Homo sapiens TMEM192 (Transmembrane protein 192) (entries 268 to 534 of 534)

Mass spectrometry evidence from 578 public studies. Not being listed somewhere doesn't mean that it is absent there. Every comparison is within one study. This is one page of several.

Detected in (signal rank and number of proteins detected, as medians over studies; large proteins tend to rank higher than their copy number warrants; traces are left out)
• colorectal tumor | #4300 of 8000 (2 studies, 3700 to 4800)
• Mono-Mac-6 cells | #3700 of 6000 (1 study)
• OCI-AML3 cells | #3400 of 5200 (2 studies, 3000 to 3900)
• T24 cells | #4200 of 7700 (2 studies, 2900 to 5500)
• K562 cells | #4000 of 6900 (11 studies, middle half 2900 to 4300)
• LM2 cells | #4100 of 7100 (1 study)
• IMR-90 cells | #4200 of 7500 (1 study)
• CA1 region of hippocampus | #3500 of 5300 (1 study)
• foreskin fibroblasts | #4100 of 7200 (1 study)
• mammary xenograft tumor (Homo sapiens with Mus musculus) | #4400 of 8300 (1 study)
• A673 cells | #3900 of 6300 (1 study)
• MOLT-4 cells | #3800 of 6100 (1 study)
• bone marrow mesenchymal stem cells | #4100 of 7100 (1 study)
• RKO cells | #4100 of 7100 (4 studies, 3200 to 4200)
• trophectoderm-like cells | #4500 of 8600 (1 study)
• NIH:OVCAR-3 cells | #3400 of 4900 (1 study)
• lung tumor | #4000 of 6800 (2 studies, 3600 to 4500)
• Flp-In T-REx 293 cells | #4500 of 8300 (1 study)
• SW1463 cells | #4500 of 8600 (1 study)
• EOL-1 cells | #3800 of 5900 (1 study)
• anterior lens capsule | #3600 of 5500 (1 study)
• breast | #4000 of 6600 (2 studies, 3000 to 5000)
• U2OS cells | #4000 of 6700 (8 studies, middle half 3200 to 4900)
• PLB-985 cells | #3800 of 5900 (1 study)
• Ramos cells | #4100 of 6700 (2 studies, 3800 to 4400)
• induced neurons | #4300 of 7600 (3 studies, 2700 to 5300)
• T-ALL cells | #4300 of 7500 (1 study)
• PC-3 cells | #4300 of 7500 (4 studies, 4200 to 4600)
• OCI-AML2 cells | #3900 of 6100 (1 study)
• A549-ACE2 cells | #3800 of 5700 (1 study)
• pancreas | #4000 of 6300 (2 studies, 3600 to 4400)
• DAOY cells | #4200 of 7000 (1 study)
• MCF7 and T47D cells | #4300 of 7400 (1 study)
• GSC456 glioblastoma stem cells | #4200 of 7000 (1 study)
• kidney cortex | #4000 of 6200 (1 study)
• MRC-5 cells (Homo sapiens with Simian adenovirus Y25 with Severe acute respiratory syndrome coronavirus 2) | #3900 of 5900 (1 study)
• PANC-1 cells | #4400 of 7500 (2 studies, 3500 to 5200)
• RS4;11 cells | #3900 of 5800 (1 study)
• interventricular septum | #3700 of 5400 (1 study)
• MM6 cells | #3900 of 5900 (1 study)
• HPAC cells | #4000 of 6100 (1 study)
• TEX cells | #4200 of 6800 (1 study)
• SET-2 cells | #3900 of 5900 (1 study)
• MD55A3 cells | #4500 of 7700 (1 study)
• breast tumor | #3900 of 5800 (2 studies, 3300 to 4500)
• HT-29 cells | #4900 of 9100 (3 studies, 4500 to 6300)
• lentoid bodies | #4800 of 8700 (1 study)
• Calu-3 cells (Homo sapiens with Severe acute respiratory syndrome coronavirus 2) | #4500 of 7500 (2 studies, 3900 to 5100)
• kidney tubulointerstitium | #4300 of 6800 (1 study)
• CD8+ CAR-T cells | #4100 of 6400 (1 study)
• QBI-293 cells | #4300 of 7000 (1 study)
• MRC-5 cells | #4000 of 5900 (1 study)
• SIG-M5 cells | #4000 of 5800 (1 study)
• Jurkat cells | #4500 of 7500 (7 studies, 4100 to 5200)
• testis | #4000 of 5700 (1 study)
• K029A cells | #4300 of 6600 (1 study)
• NCI-H1975 cells | #4700 of 7900 (1 study)
• HT-1080 cells | #4900 of 8500 (2 studies, 4000 to 5800)
• Ishikawa cells | #4400 of 6800 (1 study)
• OCI-Ly1 cells | #4700 of 7900 (1 study)
• midbrain organoids | #4200 of 6300 (1 study)
• KM12SM cells | #4300 of 6700 (1 study)
• AC16 cells | #4300 of 6500 (2 studies, 4000 to 4500)
• NCI-H929 cells | #4900 of 8500 (1 study)
• bone marrow plasma cells | #4100 of 5900 (1 study)
• HFFF-TERT fibroblasts (Homo sapiens with Human betaherpesvirus 5) | #4500 of 7000 (2 studies, 4000 to 5000)
• GP2d cells | #4200 of 6200 (1 study)
• MDA-MB-468 cells | #4400 of 6700 (3 studies, 2500 to 5200)
• PSN1 cells | #5100 of 8900 (1 study)
• embryonic stem cells | #4900 of 8100 (4 studies, 3300 to 5900)
• THP-1 macrophages (Homo sapiens with Vaccinia virus) | #4700 of 7200 (1 study)
• HaCaT cells | #5300 of 9000 (2 studies, 5200 to 5300)
• iPSC-derived neural cells | #5100 of 8300 (1 study)
• JJN-3 cells | #5100 of 8400 (1 study)
• H1299 cells | #4900 of 7500 (2 studies, 4800 to 4900)
• LX-2 cells | #4800 of 7300 (2 studies, 4800 to 4900)
• SK-MEL-147 cells | #5100 of 8000 (1 study)
• embryoid bodies | #5600 of 9500 (1 study)
• A431 cells | #5100 of 8000 (2 studies, 4800 to 5500)
• liver sinusoidal endothelial cells | #4800 of 6800 (1 study)
• BT-20 cells | #5200 of 8100 (1 study)
• cultured cancer cells | #5300 of 8300 (1 study)
• KYSE-270 cells | #5300 of 8300 (1 study)
• induced pluripotent stem cells | #5200 of 7900 (7 studies, 3100 to 5700)
• prefrontal cortex | #5600 of 8500 (1 study)
• COR-L24 cells | #5600 of 8500 (1 study)
• RC-K8 cells | #5400 of 7800 (1 study)
• NALM-6 cells | #5600 of 8100 (1 study)
• iPSC-derived dopaminergic neurons | #6100 of 8800 (1 study)
• lymphoma cell lines | #6300 of 9100 (1 study)
• Merkel cell carcinoma xenograft tumor (Homo sapiens with Mus musculus) | #7000 of 11000 (1 study)

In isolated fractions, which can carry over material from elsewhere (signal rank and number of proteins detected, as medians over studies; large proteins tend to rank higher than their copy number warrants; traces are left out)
• HEK293T cells, lysosomes | #66 of 2700 (1 study)
• A549 cells, late endosomes (Homo sapiens with Influenza A virus) | #110 of 7200 (1 study)
• K562 cells, lysosomal insoluble fraction | #85 of 3600 (1 study)
• SK-N-AS cells, plasma membrane | #190 of 4400 (1 study)
• NGP cells, plasma membrane | #240 of 5500 (1 study)
• ARPE-19 cells, late endosomes | #180 of 2400 (1 study)
• SK-N-BE(2)-C cells, plasma membrane | #280 of 4900 (1 study)
• NBL-S cells, plasma membrane | #370 of 4800 (1 study)
• urine, extracellular vesicles | #310 of 2200 (2 studies, 280 to 340)
• IMR-5 cells, plasma membrane | #460 of 4500 (1 study)
• NLF cells, plasma membrane | #450 of 4300 (1 study)
• SH-SY5Y cells, plasma membrane | #480 of 4600 (1 study)
• A549 cells, early endosomes (Homo sapiens with Influenza A virus) | #650 of 7400 (1 study)
• NB-EBC1 cells, plasma membrane | #540 of 5000 (1 study)
• HEK293T cells, extracellular vesicles | #460 of 2500 (1 study)
• Kelly cells, plasma membrane | #540 of 3400 (1 study)
• lung adenocarcinoma cell lines, membranes | #450 of 2200 (1 study)
• retinal pigment epithelium, mitochondria-enriched fraction | #620 of 4100 (1 study)
• metastatic melanoma tissue, extracellular vesicles | #770 of 6000 (1 study)
• K562 cells, mitochondria insoluble fraction | #570 of 2700 (1 study)
• neuroblastoma xenograft, plasma membrane | #780 of 4300 (1 study)
• ARPE-19 cells, early endosomes | #650 of 2600 (1 study)
• rhabdomyosarcoma cells, membranes | #860 of 4500 (1 study)
• HEK293T cells, mitochondria | #790 of 2800 (1 study)
• HEK293 cells, mitochondria | #1400 of 7000 (2 studies, 1300 to 1600)
• IMR-90 cells, soluble fraction | #2100 of 7100 (1 study)

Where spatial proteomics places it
• lysosome | U2OS cells, Flp-In 293 cells, MRC-5 cells, fibroblasts, HFFF2 cells, liver, HEK293 cells, SGBS adipocytes, SGBS preadipocytes, iNeurons, CFBE41o- cells, A549 cells
• Golgi apparatus, including endosome and lysosome | HCC827 cells, MCF7 cells, NCI-H322 cells, U251 cells

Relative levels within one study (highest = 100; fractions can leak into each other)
• prostate cancer cell lines 100, pleura cancer cell lines 89, ovary cancer cell lines 75, biliary tract cancer cell lines 67, down to haematopoietic and lymphoid cancer cell lines 41
• hCMEC/D3 cells plasma membrane 100, hCMEC/D3 cells crude membranes 73, HBMEC/ciB cells plasma membrane 46, HBMEC/ciB cells crude membranes 34
• BT-549 cells 100, HCC1569 cells 75, LCC2 cells 68, MCF7 cells 64, down to HCC1954 cells 37
• HCC1419 cells 100, T47D cells 66, SUM149PT cells 64, CAL-51 cells 64, down to HCC1143 cells 35
• BT-549 cells 100, HCC2157 cells 91, HCC1937 cells 88, MDA-MB-453 cells 71, down to HCC1599 cells 49
• foreskin fibroblasts 100, embryoid bodies 61, embryonic stem cells 41
• HL-60 cells 100, ML-2 cells 60, PL-21 cells 51, OCI-AML5 cells 50, down to ME-1 cells 12
• SK-MEL-3 cells 100, SK-MEL-1 cells 74, SH-4 cells 48, A375 cells 43, down to RPMI-7951 cells 23
• COG-LL-355h cells 100, Kasumi-10 cells 85, ALL-PO cells 71, Kasumi-9 cells 69, down to DND-41 cells 16
• SU.86.86 cells 100, TT cells 49, COR-L24 cells 21, KYSE-270 cells 19
• SK-N-AS cells 100, HEK293T cells 71, CAL-33 cells 59, Jurkat cells 44
• PH5CH hepatocytes 100, Huh7 cells 73, HLF cells 67, PLC/PRF/5 cells 67, down to SNU-387 cells 13
• MCF7 cells 100, NCI-H1975 cells 50, LPS141 cells 48, K562 cells 44, down to NCI-H2030 cells 12
• PH5CM-LTb1 cells 100, PH5CH-LTm cells 95, PH5CH cells 63, Huh7 cells 46, down to SNU-387 cells 8
• GIN31 cells membranes 100, astrocytes membranes 62, GIN8 cells membranes 43
• NOMO-1 cells 100, MOLM-16 cells 68, K562 cells 45
• fractions of HEK293T cells: microsomes 100, whole 56, SEC61b-positive ER membrane vesicles 33
• fractions of MDA-MB-231 cells: small extracellular vesicles 100, blebbisomes 70, large extracellular vesicles 54, motile vesicles 48

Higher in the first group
• human 1BR3-hTERT immortalized fibroblasts | 6 Gy irradiation (48 h) vs untreated, in PBRM1 knockout cells | 1.5× (n=2)
• human 22Rv1 prostate cancer cells vs human RWPE-1 benign prostate epithelial cells | 22Rv1 prostate cancer cells vs benign RWPE-1 cells, both in MEM | 1.7× (n=3)
• migrasomes purified from human 786-O renal carcinoma cells | ITM2B knockdown vs control | 1.7× (n=3)
• human A1847 ovarian cancer cells | dBET6-resistant vs parental | quantified only in dBET6-resistant (n=4)
• human A1847 ovarian cancer cells | thalidomide-degrader-resistant vs parental | quantified only in Thal-resistant (n=4)
• human A549 lung adenocarcinoma cells | dexamethasone (1 µM, 48 h) vs untreated | 1.6× (n=4)
• human A673 Ewing sarcoma cells | 3D culture vs 2D adherent culture, control shGFP cells | 1.4× (n=3)
• human ASC/TERT1 adipose-derived mesenchymal stem cells carrying an empty vector | osteogenic induction for 14 days vs growth medium (day 0), mock control cells | 2.7× (n=3)
• primary human coronary artery endothelial cells cultured for 7 days | 1% O2 vs 20% O2 for 7 days | 2.5× (n=5)
• 10-week cortical organoids differentiated from human induced pluripotent stem cells vs human induced pluripotent stem cells (UCLiOO017-A-1 line) | cortical organoids (IDMA medium) vs undifferentiated iPSCs | 3.5× (n=3)
• 10-week cortical organoids differentiated from human induced pluripotent stem cells vs human induced pluripotent stem cells (UCLiOO017-A-1 line) | cortical organoids (BrainPhys medium) vs undifferentiated iPSCs | 1.8× (n=3)
• cultured human cells (FamB set) | Torin plus ATR inhibitor vs Torin alone | 1.6× (n=4)
• human neocortex-derived neuroepithelial stem cell cultures | 120 days of differentiation vs undifferentiated stem cells | 3.3× (n=2)
• embryoid bodies differentiated from human H9 embryonic stem cells vs human H9 embryonic stem cells | embryoid body differentiation vs undifferentiated stem cells | 1.4× (n=3)
• embryoid bodies differentiated from human HS980 embryonic stem cells vs human HS980 embryonic stem cells | embryoid body differentiation vs undifferentiated stem cells | 1.4× (n=3)
• human Hap1 cells | chloroquine vs untreated | 1.3× (n=2)
• human HEK293 wild-type cells | hypoxia (1% O2, 1 week) vs normoxia (21% O2) | 1.8× (n=3)
• extracellular vesicles from human HEK-293T cells | TSPAN3 overexpression vs CD63 overexpression | 1.8× (n=3)
• human Huh7.5 hepatoma cells transduced with lentivirus | dengue virus 2 infection vs mock, in empty-vector control cells | 1.7× (n=5)
• proliferative early-passage human IMR90 lung fibroblasts | Inflachromene (5 days) vs untreated | 2.3× (n=3)
• proliferative early-passage human IMR90 lung fibroblasts | serum starvation (0.01% FBS, 1 day) vs complete medium | 1.6× (n=3)
• human hiPSC-derived Ngn2-induced neurons vs human hiPSCs | Ngn2-induced neurons (18 days) vs hiPSCs | 4.5× (n=2)
• H9 human embryonic stem cells differentiating into induced neurons by NGN2 induction | day 4 vs day 0 of neuronal differentiation | 1.9× (n=2)
• H9 human embryonic stem cells differentiating into induced neurons by NGN2 induction | day 6 vs day 0 of neuronal differentiation | 2× (n=2)
• H9 human embryonic stem cells differentiating into induced neurons by NGN2 induction | day 8 vs day 0 of neuronal differentiation | 2.3× (n=2)
• H9 human embryonic stem cells differentiating into induced neurons by NGN2 induction | day 10 vs day 0 of neuronal differentiation | 2.3× (n=2); this study has 2 more such comparisons
• human iPSC-derived cells carrying doxycycline-inducible NGN2, cultured feeder-free | day 7 of neuronal induction vs undifferentiated iPSCs | 1.8× (n=3)
• human iPSC-derived cells carrying doxycycline-inducible NGN2, cultured feeder-free | day 14 of neuronal induction vs undifferentiated iPSCs | 2.2× (n=3)
• human induced pluripotent stem cells differentiated into keratinocytes in culture | day 17 of differentiation vs day 0 | 2.6× (n=5)
• human KOLF2.1J iPSCs differentiated into neurons in culture | day 7 of neuronal differentiation vs undifferentiated iPSCs | 1.7× (n=5)
• human KOLF2.1J iPSCs differentiated into neurons in culture | day 21 of neuronal differentiation vs undifferentiated iPSCs | 1.5× (n=5)
• human KOLF2.1J iPSCs differentiated into neurons in culture | day 28 of neuronal differentiation vs undifferentiated iPSCs | 1.5× (n=5)
• human NGN3-inducible iPSC-derived neurons (NGN3m line) differentiated in culture | day 5 vs day 0 of doxycycline-induced NGN3 differentiation | 2.5× (n=3)
• human NGN3-inducible iPSC-derived neurons (NGN3m line) differentiated in culture | day 5 vs day 3 of doxycycline-induced NGN3 differentiation | 2.5× (n=3)
• human Ff-I01 iPSCs differentiated into hepatocyte-like cells in 2D culture | day 7 of differentiation vs day 0 iPSCs | 2× (n=3)
• human Ff-I01 iPSCs differentiated into hepatocyte-like cells in 2D culture | day 9 of differentiation vs day 0 iPSCs | 2.1× (n=3)
• human Ff-I01 iPSCs differentiated into hepatocyte-like cells in 2D culture | day 11 of differentiation vs day 0 iPSCs | 3.1× (n=3)
• human Ff-I01 iPSCs differentiated into hepatocyte-like cells in 2D culture | day 13 of differentiation vs day 0 iPSCs | 4.8× (n=3); this study has 2 more such comparisons
• human K562 chronic myeloid leukemia cells and their imatinib-resistant derivative ImR | imatinib-resistant ImR vs parental K562, both drug-free | 1.7× (n=4)
• immortalized human KM155C25 skeletal muscle satellite cells | differentiation day 1 (24 h) vs proliferating myoblasts (day -1) | 1.3× (n=3)
• immortalized human KM155C25 skeletal muscle satellite cells | differentiation day 2 (48 h) vs proliferating myoblasts (day -1) | 1.4× (n=3)
• immortalized human KM155C25 skeletal muscle satellite cells | differentiation day 3 (72 h) vs proliferating myoblasts (day -1) | 1.4× (n=3)
• immortalized human KM155C25 skeletal muscle satellite cells | differentiation day 4 (96 h) vs proliferating myoblasts (day -1) | 1.5× (n=3)
• human LNCaP prostate cancer cells vs human RWPE-1 benign prostate epithelial cells | LNCaP prostate cancer cells vs benign RWPE-1 cells, both in MEM | 1.7× (n=3)
• human MCF-7 breast cancer cells FACS-sorted from 3D spheroids | co-culture with neural progenitor cells vs spheroids alone | 1.3× (n=4)
• human MDA-MB-231 breast cancer cells | palbociclib (7 days) vs DMSO, in serum-containing medium | 1.4× (n=2)
• human MDA-MB-231 breast cancer cells | palbociclib (7 days) vs DMSO, serum-free medium for the last 24 h | 1.4× (n=3)
• hSYN1::dTomato-positive cells FACS-sorted from telencephalic organoids grown from human H9 dual reporter stem cells | day 120 vs day 40 in hSYN1::dTomato+ neurons | 1.3× (n=3)
• human OE33 oesophageal adenocarcinoma cells | radioresistant OE33R vs parental radiosensitive OE33P | 2.4× (n=4)
• human PANC-1 pancreatic cancer cells | RMC-7977 (168 h) vs DMSO | 3.2× (n=3)
• human PaTu-8988T pancreatic cancer cells | 5 uM brequinar (24 h) vs DMSO | 1.4× (n=3)
• human RD-ES Ewing sarcoma cells with doxycycline-inducible EWSR1-FLI1 shRNA | doxycycline-induced EWSR1-FLI1 knockdown vs untreated | 1.8× (n=3)
• human ReNcell neural stem cells differentiated into neurons | day 3 vs day 0 of neuronal induction, 2D culture | 1.5× (n=2)
• human ReNcell neural stem cells differentiated into neurons | day 8 vs day 0 of neuronal induction, 2D culture | 1.5× (n=2)
• human ReNcell neural stem cells differentiated into neurons | day 18 vs day 0 of neuronal induction, 2D culture | 1.5× (n=2)
• human ReNcell neural stem cells differentiated into neurons | day 8 vs day 0 of neuronal induction, 3D culture | 1.4× (n=2)
• human ReNcell neural stem cells differentiated into neurons | day 18 vs day 0 of neuronal induction, 3D culture | 1.8× (n=2)
• in vitro differentiated human SGBS adipocytes | 10 µM TBBPA vs DMSO (8 days) | 1.6× (n=4)
• human SH-SY5Y neuroblastoma cells | differentiated vs undifferentiated, wild type | 1.8× (n=3)
• human SH-SY5Y neuroblastoma cells | heterozygous USP7 knockout vs wild type, undifferentiated | 1.5× (n=3)
• human SH-SY5Y neuroblastoma cells | retinoic acid in 10% FBS for 6 days vs undifferentiated | 2× (n=3)
• human SH-SY5Y neuroblastoma cells | differentiation for 10 days vs undifferentiated, wild type | 2.7× (n=3)
• patient-derived SU-DIPGXIII diffuse midline glioma cells | FB23-2 (8 µM, 24 h) vs DMSO | quantified only in FB23-2 (n=3)
• human SW620 colorectal adenocarcinoma cells | Pladienolide B (1.5 nM, 48 h) vs untreated | 1.4× (n=3)
• human THP-1 cells | Semliki Forest virus infection vs mock | 1.6× (n=4)
• PMA-differentiated human THP-1 macrophages vs human THP-1 cells | PMA-differentiated M0 macrophages vs undifferentiated THP-1 monocytes | 2.1× (n=3)
• small extracellular vesicles from human triple-negative breast cancer cells | chloroquine vs untreated | 1.4× (n=3)
• human U937 promonocytic cells | DON plus prostratin vs untreated | 1.4× (n=3)
• tissue-engineered human veins | reconditioning with whole blood vs decellularized | 1.4× (n=15)
• human VL-17A cells (HepG2 derivative overexpressing alcohol dehydrogenase and CYP2E1) | 100 mM ethanol for 48 h vs untreated | 1.5× (n=5)

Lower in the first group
• primary B cells isolated from human peripheral blood and cultured | EBV infection (4 days) vs uninfected | 1.6× (n=3)
• primary B cells isolated from human peripheral blood and cultured | EBV infection (7 days) vs uninfected | 1.6× (n=3)
• primary B cells isolated from human peripheral blood and cultured | EBV infection (14 days) vs uninfected | 1.4× (n=3)
• human BT-549 breast cancer cells vs human MCF-10A breast epithelial cells | BT-549 triple-negative breast cancer cells vs non-tumorigenic MCF-10A cells | 2.3× (n=9)
• human Calu-3 cells | SARS-CoV-2 infection (24 h) vs mock | 1.5× (n=3)
• human Calu-3 lung adenocarcinoma cells | alpha variant SARS-CoV-2 (7 days) vs not infected | 1.3× (n=3)
• laser-microdissected epithelial cells from human fallopian tube lesions and high-grade serous carcinoma | invasive carcinoma vs FOXJ1-negative epithelium | 1.7× (n=6)
• human HEK293T cells | HBO1 overexpression vs empty vector | quantified only in vector control (n=3)
• extracellular vesicles from human HEK-293T cells | TSPAN2 overexpression vs CD63 overexpression | quantified only in CD63 (n=3)
• human HEK293T cells | MLN4924 vs DMSO in complete medium | 1.9× (n=4)
• lysosomes purified from human HEK293T cells | LYSET knockout vs wild type | 1.9× (n=3)
• hepatic progenitor cells (day 9 of differentiation) derived from human embryonic stem cells | HNF4A SUMO consensus motif mutant (K365R, D367A) vs wild type, at day 9 | 1.5× (n=4)
• immature hepatocytes (day 16 of differentiation) derived from human embryonic stem cells | HNF4A DNA-binding domain deletion vs wild type, at day 16 | 2.7× (n=4)
• human induced pluripotent stem cells 201B7 vs human dermal fibroblasts HDF1388 in culture | iPSC 201B7 vs parental dermal fibroblasts | 3.2× (n=3)
• human K029A melanoma cells | chronic BRAF-inhibitor resistant vs parental, both DMSO-treated | 1.4× (n=3)
• lysosomes isolated by Lyso-IP from human K562 CRISPRi cells (total lysosomal extract) | ATP6V1E1 knockdown vs non-targeting control | 4.2× (n=3)
• kidney organoids differentiated from human induced pluripotent stem cells | day 34 vs day 22 of differentiation | 2.1× (n=3)
• early-stage non-small cell lung cancer tumours | squamous cell carcinoma vs adenocarcinoma | 1.3× (n=32)
• human MCF7 breast cancer cells | long-term estrogen-deprived (LTED) cells in their own estrogen-free medium vs parental cells in normal medium | 1.5× (n=3)
• human MDA-MB-231 breast cancer cells vs human MCF-10A breast epithelial cells | MDA-MB-231 triple-negative breast cancer cells vs non-tumorigenic MCF-10A cells | 3× (n=9)
• extracellular vesicles secreted by human MOLM-14 acute myeloid leukemia cells | 100 nM crenolanib vs DMSO control | 1.5× (n=3)
• extracellular vesicles secreted by human MOLM-14 acute myeloid leukemia cells | 10 nM crenolanib plus 50 nM HPI-1 vs DMSO control | 1.4× (n=3)
• in vitro polarized macrophages derived from blood monocytes of healthy donors | M1 polarization (LPS + IFN-gamma) vs M2 polarization (IL-4 + IL-13) | 1.7× (n=3)
• human PC3 prostate cancer cells vs human RWPE-1 benign prostate epithelial cells | PC3 prostate cancer cells vs benign RWPE-1 cells, both in MEM | 1.5× (n=3)
• human induced pluripotent stem cell-derived retinal pigment epithelium monolayers | 48 h after enzymatic dissociation vs undissociated monolayer | 1.7× (n=3)
• human RPE1 cells arrested in G1 with palbociclib | palbociclib alone (enlarged) vs palbociclib plus Torin1 for 6 days | 1.4× (n=3)
• in vitro differentiated human SGBS adipocytes | rosiglitazone vs DMSO (8 days) | 1.5× (n=3)

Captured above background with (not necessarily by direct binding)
• streptavidin pull-downs of biotinylated proteins from human Flp-In T-REx 293 cells expressing TurboID fusions | TurboID-TMEM192 vs cytosolic TurboID-NES, both after starvation and replenishment | quantified only in TMEM192 replenished (n=3)
• lysosome immunoprecipitations from human 293T cells expressing tagged TMEM192 | TMEM192-3xHA vs TMEM192-2xFLAG IP, in parental cells | 1500× (n=4)
• lysosome immunoprecipitations from human 293T cells expressing tagged TMEM192 | TMEM192-3xHA vs TMEM192-2xFLAG IP, in TECPR2 mutant cells | 610× (n=4)
• anti-GFP BiCAP pull-downs from human HEK293T cells co-expressing V1 and V2 constructs | FAM134B BiCAP pull-down vs control vector pull-down | quantified only in FAM134B (n=3)
• anti-GFP BiCAP pull-downs from human HEK293T cells co-expressing V1 and V2 constructs | FAM134B BiCAP pull-down vs control vector pull-down, both with Torin 1 | quantified only in FAM134B Torin (n=3)
• acyl-biotin exchange pull-downs from human HEK293T cells | with hydroxylamine vs without hydroxylamine | 7.6× (n=2)
• click chemistry streptavidin pull-downs (hydroxylamine eluted) from human HEK293T cells | alk-16 labelling vs DMSO, both hydroxylamine eluted | quantified only in alk-16 (n=3)
• streptavidin pull-downs of APEX2-biotinylated proteins from human HEK293T cells | lysosomal APEX2 (LAMP1) vs cytosolic APEX2 (NES) | 22× (n=3)
• streptavidin pull-downs of APEX2-biotinylated proteins from human HEK293T cells | late endosome/lysosome APEX2 (LAMTOR1) vs cytosolic APEX2 (NES) | 16× (n=3)
• GFP-Trap pull-downs from lentivirally transduced human HUVECs | mEGFP-SEC22B pull-down vs mEGFP alone pull-down | quantified only in SEC22B-GFP (n=3)

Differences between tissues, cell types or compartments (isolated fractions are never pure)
• Homo sapiens A549 cells | late vs early endosomes, infected without amphotericin B | 8.5× higher (n=3)
• Homo sapiens | primary adipocytes vs stromal vascular fraction | 1.6× higher (n=7)
• Homo sapiens CD4+ T cells | membrane/organelle fraction vs cytosol, resting cells | 4.2× higher (n=3)
• cortical brain tissue of healthy adult humans | isolated cerebral vessels vs bulk cortical tissue | 6.4× higher (n=4)
• Homo sapiens | foreskin fibroblasts vs HS980 embryonic stem cells | 2.4× higher (n=3)
• Homo sapiens plasma membrane | HBMEC/ciB vs hCMEC/D3 plasma membrane | 2.1× lower (n=3)
• Homo sapiens | immortalized HCMEC/D3 cells vs primary HBMVEC | 1.5× lower (n=3)
• human HEK293T cells expressing cleavable epitope-tagged SEC61b | microsomes vs cell lysate | 1.5× higher (n=3)
• Homo sapiens | HepG2 cells vs PH5CH hepatocytes | 1.6× lower (n=3)
• Homo sapiens | liver sinusoidal endothelial cells vs hepatocytes | 5.5× lower (n=3)
• extracellular vesicles from human MDA-MB-231 breast cancer cells | MoVes vs small EVs | 2× lower (n=3)
• Homo sapiens | hSYN1::dTomato+ neurons vs SOX2::EGFP+ progenitors at day 120 | 1.5× higher (n=3)

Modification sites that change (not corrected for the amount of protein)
• S230 phosphorylation (Q8IY95): human pancreatic ductal adenocarcinoma cells | copanlisib plus subasumstat (24 h) vs vehicle control (24 h) | 1.6× higher (n=3)
• S230 phosphorylation (Q8IY95): human RPE-1 retinal pigment epithelial cells | DYRK1A(WT)-SFB overexpression vs parental | 2.6× higher (n=4)
• S230 phosphorylation (Q8IY95): human RPE-1 retinal pigment epithelial cells | kinase-dead DYRK1A(K188R)-SFB vs wild-type DYRK1A-SFB overexpression | 3.2× lower (n=4)
• Y213 tyrosine phosphorylation (Q8IY95): human DOHH2 B-cell lymphoma cells | CSK inhibitor (120 min) vs DMSO | 1.7× lower (n=3)
• Y213 phosphorylation (Q8IY95): human K562 chronic myeloid leukemia cells and their imatinib-resistant derivative ImR | imatinib-resistant ImR vs parental K562, both drug-free | 2.6× higher (n=4)
• Y213 phosphorylation (Q8IY95): human pancreatic tissue | pancreatic tumor vs non-tumor tissue | 4.2× lower (n=15)
• Y213 phosphotyrosine (Q8IY95): human TMD8 lymphoma cells expressing BTK | BTK L528W vs wild-type BTK, both DMSO-treated | 1.8× higher (n=2)
• Y213 phosphotyrosine (Q8IY95): human TMD8 lymphoma cells expressing BTK | pirtobrutinib vs DMSO in wild-type BTK cells | 1.6× higher (n=2)
• Y213 tyrosine phosphorylation (Q8IY95): human TMD8 B-cell lymphoma cells expressing analog-sensitive CSK-T266G | 3-IB-PP1 (15 min) vs DMSO | 1.9× lower (n=2)
• Y213 tyrosine phosphorylation (Q8IY95): human TMD8 B-cell lymphoma cells expressing analog-sensitive CSK-T266G | 3-IB-PP1 (120 min) vs DMSO | 1.7× lower (n=2)
• Y213 tyrosine phosphorylation (Q8IY95): human TMD8 B-cell lymphoma cells | CSK inhibitor (120 min) vs DMSO | 3.3× lower (n=3)